Sus scrofa Protein BUD31 homolog (BUD31)

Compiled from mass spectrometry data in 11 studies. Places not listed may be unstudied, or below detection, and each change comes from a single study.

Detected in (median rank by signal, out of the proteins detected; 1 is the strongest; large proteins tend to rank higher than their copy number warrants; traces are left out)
• duodenum [no. 1200 of 3500 (1 study)]
• stomach fundus [no. 1200 of 2400 (1 study)]
• proximal colon [no. 1500 of 3500 (1 study)]
• lung [no. 2100 of 6100 (1 study)]
• peripheral blood mononuclear cells [no. 1500 of 2800 (1 study)]
• stomach pylorus [no. 1600 of 3000 (1 study)]
• pancreatic ductal organoids [no. 2700 of 8300 (1 study)]
• cecum [no. 1800 of 3500 (1 study)]
• ileum [no. 1700 of 3300 (1 study)]
• granulosa cells [no. 1900 of 3700 (2 studies, 1700 to 2100)]
• endometrium [no. 2300 of 5100 (1 study)]
• distal colon [no. 1900 of 3200 (1 study)]
• pancreas [no. 3000 of 6500 (2 studies, 2600 to 3500)]
• anterior pituitary cells [no. 3100 of 6400 (1 study)]
• liver [no. 3200 of 5600 (1 study)]